Unconventional myosin-Ic (MYO1C), Bos taurus

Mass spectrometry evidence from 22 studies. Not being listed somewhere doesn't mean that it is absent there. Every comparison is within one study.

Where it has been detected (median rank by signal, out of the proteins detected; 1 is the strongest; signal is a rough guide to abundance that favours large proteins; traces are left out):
rumen epithelium [rank 160 of 3000 (1 study)]
blastocyst [rank 170 of 2200 (2 studies, 92 to 250)]
arcuate nucleus [rank 420 of 4300 (1 study)]
MDBK cells [rank 370 of 3100 (1 study)]
kidney [rank 490 of 5200 (1 study)]
8-12 cell embryo [rank 290 of 1600 (1 study)]
MDBK cells (Bos taurus with Caprine alphaherpesvirus 1) [rank 420 of 3100 (1 study)]
endometrial epithelial cells [rank 320 of 1700 (1 study)]
embryo [rank 330 of 1700 (1 study)]
4-6 cell embryo [rank 340 of 1600 (1 study)]
anterior pituitary [rank 560 of 3800 (1 study)]
granulosa cells [rank 640 of 4100 (1 study)]
myoblasts [rank 690 of 4800 (1 study)]
soft palate epithelial cells (Bos taurus with Foot-and-mouth disease virus) [rank 550 of 2400 (1 study)]
milk somatic cells [rank 610 of 1500 (1 study)]
corpus luteum [rank 980 of 1700 (1 study)]
submandibular gland [rank 1600 of 3100 (1 study)]
testis [rank 2200 of 4400 (1 study)]

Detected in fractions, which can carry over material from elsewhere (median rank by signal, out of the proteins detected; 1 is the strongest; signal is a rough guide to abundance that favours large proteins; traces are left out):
uterine fluid, extracellular vesicles [rank 190 of 1600 (2 studies, 140 to 240)]
seminal plasma, extracellular vesicles [rank 260 of 1800 (1 study)]
BL20 cells, extracellular vesicles (Bos taurus with Theileria annulata) [rank 190 of 810 (1 study)]
oviduct, decellularized extracellular matrix [rank 340 of 2500 (1 study)]
endometrium, decellularized extracellular matrix [rank 420 of 1900 (1 study)]
ovarian medulla, decellularized extracellular matrix [rank 510 of 2200 (1 study)]
heart, mitochondria [rank 680 of 3500 (1 study)]
ovarian cortex, decellularized extracellular matrix [rank 520 of 1900 (1 study)]

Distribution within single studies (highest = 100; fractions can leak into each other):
blastocyst 100, 8-12 cell embryo 37, 4-6 cell embryo 32
oviduct decellularized extracellular matrix 100, endometrium decellularized extracellular matrix 75, ovarian medulla decellularized extracellular matrix 63, ovarian cortex decellularized extracellular matrix 49

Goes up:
conventional differentiation medium vs undifferentiated myoblasts in myoblast medium — primary bovine myoblast lines derived from skeletal muscle and expanded in culture — 1.9× (n=2)